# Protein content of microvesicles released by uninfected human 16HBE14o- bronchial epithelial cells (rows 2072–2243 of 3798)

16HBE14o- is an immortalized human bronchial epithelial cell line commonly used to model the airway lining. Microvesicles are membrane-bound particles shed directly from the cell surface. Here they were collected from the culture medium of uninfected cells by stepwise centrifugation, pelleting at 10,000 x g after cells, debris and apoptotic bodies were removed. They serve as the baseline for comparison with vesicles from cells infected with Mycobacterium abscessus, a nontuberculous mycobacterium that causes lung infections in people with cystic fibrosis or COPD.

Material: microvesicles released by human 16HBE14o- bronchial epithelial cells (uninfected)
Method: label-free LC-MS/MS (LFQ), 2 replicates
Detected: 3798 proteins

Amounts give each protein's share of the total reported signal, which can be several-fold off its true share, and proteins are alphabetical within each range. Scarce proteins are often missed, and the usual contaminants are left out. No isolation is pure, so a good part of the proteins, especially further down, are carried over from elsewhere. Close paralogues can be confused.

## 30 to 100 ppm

| Gene | Accession | Protein | Annotated in |
| --- | --- | --- | --- |
| AARS2 | Q5JTZ9 | Alanine--tRNA ligase, mitochondrial | mitochondrion |
| AASDHPPT | Q9NRN7 | L-aminoadipate-semialdehyde dehydrogenase-phosphopantetheinyl transferase | cytoplasm and cytosol |
| AKT1 | P31749 | RAC-alpha serine/threonine-protein kinase | cytoplasm and nucleus |
| ALCAM | Q13740 | CD166 antigen | cell membrane and cell projection |
| ALDH2 | P05091 | Aldehyde dehydrogenase, mitochondrial | mitochondrion |
| ALDH3A2 | P51648 | Aldehyde dehydrogenase family 3 member A2 | microsome membrane and endoplasmic reticulum |
| ALDH6A1 | Q02252 | Methylmalonate-semialdehyde/malonate-semialdehyde dehydrogenase [acylating], mitochondrial | mitochondrion |
| ALG1 | Q9BT22 | Chitobiosyldiphosphodolichol beta-mannosyltransferase | endoplasmic reticulum |
| AP3D1 | O14617 | AP-3 complex subunit delta-1 | cytoplasm and Golgi |
| APOBEC3C | Q9NRW3 | DNA dC->dU-editing enzyme APOBEC-3C | nucleus and cytoplasm |
| AQR | O60306 | RNA helicase aquarius | nucleus and nucleoplasm |
| ARFIP1 | P53367 | Arfaptin-1 | Golgi |
| ARL2 | P36404 | ADP-ribosylation factor-like protein 2 | mitochondrion and cytoplasm |
| ASCC3 | Q8N3C0 | Activating signal cointegrator 1 complex subunit 3 | nucleus and cytoplasm |
| ATP6V0A1 | Q93050 | V-type proton ATPase 116 kDa subunit a 1 | cytoplasmic vesicle and clathrin-coated vesicle membrane |
| ATXN2 | Q99700 | Ataxin-2 | cytoplasm |
| BAZ1B | Q9UIG0 | Tyrosine-protein kinase BAZ1B | nucleus |
| BCS1L | Q9Y276 | Mitochondrial chaperone BCS1 | mitochondrion |
| BET1 | O15155 | BET1 homolog | endoplasmic reticulum and Golgi |
| BLVRA | P53004 | Biliverdin reductase A | cytoplasm and cytosol |
| BPNT2 | Q9NX62 | Golgi-resident adenosine 3',5'-bisphosphate 3'-phosphatase | Golgi |
| C1GALT1 | Q9NS00 | Glycoprotein-N-acetylgalactosamine 3-beta-galactosyltransferase 1 | membrane |
| C8orf33 | Q9H7E9 | UPF0488 protein C8orf33 |  |
| CALD1 | Q05682 | Caldesmon | cytoplasm and cytoskeleton |
| CD276 | Q5ZPR3 | CD276 antigen | membrane |
| CD2AP | Q9Y5K6 | CD2-associated protein | cytoplasm and cytoskeleton |
| CD46 | P15529 | Membrane cofactor protein | cytoplasmic vesicle and secretory vesicle |
| CDC73 | Q6P1J9 | Parafibromin | nucleus |
| CDK11B/CDK11A | P21127 | Cyclin-dependent kinase 11B | cytoplasm and nucleus |
| CIAO1 | O76071 | Probable cytosolic iron-sulfur protein assembly protein CIAO1 | cytoplasm |
| CKAP5 | Q14008 | Cytoskeleton-associated protein 5 | cytoplasm and cytoskeleton |
| CLN6 | Q9NWW5 | Ceroid-lipofuscinosis neuronal protein 6 | endoplasmic reticulum |
| CNOT9 | Q92600 | CCR4-NOT transcription complex subunit 9 | nucleus and cytoplasm |
| CORO7 | P57737 | Coronin-7 | Golgi and cytoplasmic vesicle |
| CPSF7 | Q8N684 | Cleavage and polyadenylation specificity factor subunit 7 | nucleus and cytoplasm |
| CSTF1 | Q05048 | Cleavage stimulation factor subunit 1 | nucleus |
| CTNNBL1 | Q8WYA6 | Beta-catenin-like protein 1 | nucleus and cytoplasm |
| CTSB | P07858 | Cathepsin B | lysosome and melanosome |
| DDX24 | Q9GZR7 | ATP-dependent RNA helicase DDX24 | cytoplasm and nucleus |
| DDX54 | Q8TDD1 | ATP-dependent RNA helicase DDX54 | nucleus and nucleolus |
| DHRS1 | Q96LJ7 | Dehydrogenase/reductase SDR family member 1 | endoplasmic reticulum |
| DHRS4/DHRS4L2 | Q9BTZ2 | Dehydrogenase/reductase SDR family member 4 | peroxisome and nucleus |
| DHTKD1 | Q96HY7 | 2-oxoadipate dehydrogenase complex component E1 | mitochondrion |
| DNPH1 | O43598 | 5-hydroxymethyl-dUMP N-hydrolase | cytoplasm and nucleus |
| DSG2 | Q14126 | Desmoglein-2 | cell membrane and cell junction |
| EIF1 | P41567 | Eukaryotic translation initiation factor 1 | cytoplasm |
| EIF2B5 | Q13144 | Translation initiation factor eIF2B subunit epsilon | cytoplasm and cytosol |
| EIF4E2 | O60573 | Eukaryotic translation initiation factor 4E type 2 | cytoplasm and p-body |
| EML4 | Q9HC35 | Echinoderm microtubule-associated protein-like 4 | cytoplasm and cytoskeleton |
| ERMP1 | Q7Z2K6 | Endoplasmic reticulum metallopeptidase 1 | endoplasmic reticulum |
| ESRP1 | Q6NXG1 | Epithelial splicing regulatory protein 1 | nucleus |
| EXOSC1 | Q9Y3B2 | Exosome complex component CSL4 | nucleus and nucleolus |
| EXOSC6 | Q5RKV6 | Exosome complex component MTR3 | cytoplasm and nucleus |
| EXOSC7 | Q15024 | Exosome complex component RRP42 | nucleus and nucleolus |
| EXOSC9 | Q06265 | Exosome complex component RRP45 | cytoplasm and nucleus |
| FADS2 | O95864 | Acyl-CoA 6-desaturase | endoplasmic reticulum |
| FAM120A | Q9NZB2 | Constitutive coactivator of PPAR-gamma-like protein 1 | cytoplasm and cell membrane |
| FNDC3A | Q9Y2H6 | Fibronectin type-III domain-containing protein 3A | Golgi |
| GALK1 | P51570 | Galactokinase |  |
| GLOD4 | I3L3Q4 | Glyoxalase domain containing 4 |  |
| GM2A | P17900 | Ganglioside GM2 activator | lysosome |
| GNL3 | Q9BVP2 | Guanine nucleotide-binding protein-like 3 | nucleus and nucleolus |
| GOLPH3 | Q9H4A6 | Golgi phosphoprotein 3 | Golgi and mitochondrion |
| GRB2 | P62993 | Growth factor receptor-bound protein 2 | nucleus and cytoplasm |
| GSTO1 | P78417 | Glutathione S-transferase omega-1 | cytoplasm and cytosol |
| GTF3C4 | Q9UKN8 | General transcription factor 3C polypeptide 4 | nucleus |
| GYS1 | P13807 | Glycogen [starch] synthase, muscle |  |
| HBS1L | Q9Y450 | HBS1-like protein | cytoplasm |
| HMGCL | P35914 | Hydroxymethylglutaryl-CoA lyase, mitochondrial | mitochondrion and peroxisome |
| HPCAL1/HPCA | P37235 | Hippocalcin-like protein 1 | membrane |
| HS2ST1 | Q7LGA3 | Heparan sulfate 2-O-sulfotransferase 1 | Golgi |
| HSPBP1 | Q9NZL4 | Hsp70-binding protein 1 |  |
| IFIT1 | P09914 | Antiviral innate immune response effector IFIT1 | cytoplasm |
| INTS3 | Q68E01 | Integrator complex subunit 3 | nucleus and cytoplasm |
| KIFBP | Q96EK5 | KIF-binding protein | cytoplasm and cytoskeleton |
| LAMC1 | P11047 | Laminin subunit gamma-1 | secreted and extracellular space |
| LAMP2 | P13473 | Lysosome-associated membrane glycoprotein 2 | lysosome and endosome membrane |
| LCN2 | P80188 | Neutrophil gelatinase-associated lipocalin | secreted and cytoplasmic granule lumen |
| LIN7C | Q9NUP9 | Protein lin-7 homolog C | cell membrane and basolateral cell membrane |
| LPCAT1 | Q8NF37 | Lysophosphatidylcholine acyltransferase 1 | endoplasmic reticulum and Golgi |
| LPCAT3 | Q6P1A2 | Lysophospholipid acyltransferase 5 | endoplasmic reticulum |
| LSR | Q86X29 | Lipolysis-stimulated lipoprotein receptor | cell membrane and cell junction |
| MACF1 | H3BPE1 | Microtubule actin crosslinking factor 1 |  |
| MAEA | Q7L5Y9 | E3 ubiquitin-protein transferase MAEA | cytoplasm and nucleus |
| MAK16 | Q9BXY0 | Protein MAK16 homolog | nucleus and nucleolus |
| MAP4K4 | O95819 | Mitogen-activated protein kinase kinase kinase kinase 4 | cytoplasm |
| MAT2B | Q9NZL9 | Methionine adenosyltransferase 2 subunit beta |  |
| MID1 | O15344 | E3 ubiquitin-protein ligase Midline-1 | cytoplasm and cytoskeleton |
| MOV10 | Q9HCE1 | Helicase MOV-10 | cytoplasm and p-body |
| MRPS10 | P82664 | Small ribosomal subunit protein uS10m | mitochondrion |
| MRPS25 | P82663 | Small ribosomal subunit protein mS25 | mitochondrion |
| MRPS31 | Q92665 | Small ribosomal subunit protein mS31 | mitochondrion |
| MTFP1 | Q9UDX5 | Mitochondrial fission process protein 1 | mitochondrion |
| MVP | Q14764 | Major vault protein | cytoplasm and nucleus |
| MYL9 | P24844 | Myosin regulatory light polypeptide 9 | cytoplasm and cytoskeleton |
| NARS2 | Q96I59 | Asparaginyl-tRNA synthetase | mitochondrion |
| NEK7 | Q8TDX7 | Serine/threonine-protein kinase Nek7 | nucleus and cytoplasm |
| NIFK | Q9BYG3 | MKI67 FHA domain-interacting nucleolar phosphoprotein | nucleus and nucleolus |
| NOC3L | Q8WTT2 | Nucleolar complex protein 3 homolog | nucleus and nucleolus |
| NOL10 | Q9BSC4 | Nucleolar protein 10 | nucleus and nucleolus |
| NPTN | Q9Y639 | Neuroplastin | cell membrane and postsynaptic density |
| NUP107 | P57740 | Nuclear pore complex protein Nup107 | nucleus and nuclear pore complex |
| NUP153 | P49790 | Nuclear pore complex protein Nup153 | nucleus and nuclear pore complex |
| NUP188 | Q5SRE5 | Nucleoporin NUP188 | nucleus and nuclear pore complex |
| NUP58 | Q9BVL2 | Nucleoporin p58/p45 | nucleus and nuclear pore complex |
| NUP88 | Q99567 | Nuclear pore complex protein Nup88 | nucleus and nuclear pore complex |
| OAS3 | Q9Y6K5 | 2'-5'-oligoadenylate synthase 3 | cytoplasm and nucleus |
| ODR4 | Q5SWX8 | Protein odr-4 homolog | membrane |
| OXSR1 | O95747 | Serine/threonine-protein kinase OSR1 | cytoplasm |
| PANX1 | Q96RD7 | Pannexin-1 | cell membrane and endoplasmic reticulum |
| PAWR | Q96IZ0 | PRKC apoptosis WT1 regulator protein | cytoplasm and nucleus |
| PDAP1 | Q13442 | 28 kDa heat- and acid-stable phosphoprotein |  |
| PFDN5 | Q99471 | Prefoldin subunit 5 | nucleus and cytoplasm |
| PICALM | Q13492 | Phosphatidylinositol-binding clathrin assembly protein | cell membrane and membrane |
| PITPNB | P48739 | Phosphatidylinositol transfer protein beta isoform | Golgi and endoplasmic reticulum |
| PMVK | Q15126 | Phosphomevalonate kinase | cytoplasm and cytosol |
| POLD2 | P49005 | DNA polymerase delta subunit 2 | nucleus |
| POLR1D | P0DPB6 | DNA-directed RNA polymerases I and III subunit RPAC2 | nucleus and nucleolus |
| PRKAA1 | Q13131 | 5'-AMP-activated protein kinase catalytic subunit alpha-1 | cytoplasm and nucleus |
| PRKAR2A | P13861 | cAMP-dependent protein kinase type II-alpha regulatory subunit | cytoplasm and cell membrane |
| PRPSAP1 | Q14558 | Phosphoribosyl pyrophosphate synthase-associated protein 1 |  |
| PSMB8 | P28062 | Proteasome subunit beta type-8 | cytoplasm and nucleus |
| PTPN2 | P17706 | Tyrosine-protein phosphatase non-receptor type 2 | endoplasmic reticulum and nucleus |
| PWP1 | Q13610 | Periodic tryptophan protein 1 homolog | nucleus and nucleolus |
| RAB12 | Q6IQ22 | Ras-related protein Rab-12 | recycling endosome membrane and lysosome |
| RBM4B | Q9BQ04 | RNA-binding protein 4B | nucleus and nucleolus |
| RIC8A | Q9NPQ8 | Chaperone Ric-8A | cytoplasm and cell cortex |
| RRM1 | P23921 | Ribonucleoside-diphosphate reductase large subunit | cytoplasm |
| RTCA | O00442 | RNA 3'-terminal phosphate cyclase | nucleus and nucleoplasm |
| SEC23IP | Q9Y6Y8 | SEC23-interacting protein | cytoplasmic vesicle and copii-coated vesicle membrane |
| SERINC1 | Q9NRX5 | Serine incorporator 1 | endoplasmic reticulum |
| SERPINB5 | P36952 | Serpin B5 | secreted and extracellular space |
| SERPINB6 | A0A024QZX5 | Serpin B6 |  |
| SH3GL1 | Q99961 | Endophilin-A2 | cytoplasm and early endosome membrane |
| SH3GLB1 | Q9Y371 | Endophilin-B1 | cytoplasm and Golgi |
| SLC33A1 | O00400 | Acetyl-coenzyme A transporter 1 | endoplasmic reticulum |
| SLC38A1 | Q9H2H9 | Sodium-coupled neutral amino acid symporter 1 | cell membrane |
| SLC5A6 | Q9Y289 | Sodium-dependent multivitamin transporter | cell membrane and apical cell membrane |
| SLC7A1 | P30825 | High affinity cationic amino acid transporter 1 | cell membrane |
| SLTM | Q9NWH9 | SAFB-like transcription modulator | nucleus |
| SMC3 | Q9UQE7 | Structural maintenance of chromosomes protein 3 | nucleus and chromosome |
| SNX12 | Q9UMY4 | Sorting nexin-12 | membrane |
| SPAG1 | Q07617 | Sperm-associated antigen 1 | cytoplasm and dynein axonemal particle |
| SPATS2L | Q9NUQ6 | SPATS2-like protein | cytoplasm and nucleus |
| SPTLC2 | O15270 | Serine palmitoyltransferase 2 | endoplasmic reticulum |
| SRC | P12931 | Proto-oncogene tyrosine-protein kinase Src | cell membrane and mitochondrion |
| STIM1 | Q13586 | Stromal interaction molecule 1 | cell membrane and endoplasmic reticulum |
| STRN3 | Q13033 | Striatin-3 | cytoplasm and membrane |
| STX4 | Q12846 | Syntaxin-4 | cell membrane and cell projection |
| TARS2 | Q9BW92 | Threonine--tRNA ligase, mitochondrial | mitochondrion |
| TM9SF1 | O15321 | Transmembrane 9 superfamily member 1 | lysosome and cytoplasmic vesicle |
| TMEM14C | Q9P0S9 | Transmembrane protein 14C | mitochondrion |
| TOMM20 | Q15388 | Mitochondrial import receptor subunit TOM20 homolog | mitochondrion |
| TP53BP1 | Q12888 | TP53-binding protein 1 | nucleus and chromosome |
| TRMT6 | Q9UJA5 | tRNA (adenine(58)-N(1))-methyltransferase non-catalytic subunit TRM6 | nucleus |
| TST | Q16762 | Thiosulfate sulfurtransferase | mitochondrion |
| TXNDC9 | O14530 | Thioredoxin domain-containing protein 9 | cytoplasm and nucleus |
| UBAP2L | Q14157 | Ubiquitin-associated protein 2-like | nucleus and chromosome |
| UBE2N | P61088 | Ubiquitin-conjugating enzyme E2 N | nucleus and cytoplasm |
| UBTF | P17480 | Nucleolar transcription factor 1 | nucleus and nucleolus |
| UCK2 | Q9BZX2 | Uridine-cytidine kinase 2 |  |
| UQCC2 | Q9BRT2 | Ubiquinol-cytochrome c reductase complex assembly factor 2 | mitochondrion |
| UTP18 | Q9Y5J1 | U3 small nucleolar RNA-associated protein 18 homolog | nucleus and nucleolus |
| VPS4B | O75351 | Vacuolar protein sorting-associated protein 4B | late endosome membrane |
| WDHD1 | O75717 | WD repeat and HMG-box DNA-binding protein 1 | nucleus and nucleoplasm |
| WDR4 | P57081 | tRNA (guanine-N(7)-)-methyltransferase non-catalytic subunit WDR4 | nucleus and chromosome |
| WDR55 | Q9H6Y2 | WD repeat-containing protein 55 | nucleus and nucleolus |
| WRNIP1 | Q96S55 | ATPase WRNIP1 | nucleus and cytoplasm |
| XRCC1 | P18887 | DNA repair protein XRCC1 | nucleus and chromosome |
| YARS2 | Q9Y2Z4 | Tyrosine--tRNA ligase, mitochondrial | mitochondrion |
| YKT6 | O15498 | Synaptobrevin homolog YKT6 | cytoplasm and cytosol |
| ZRANB2 | O95218 | Zinc finger Ran-binding domain-containing protein 2 | nucleus |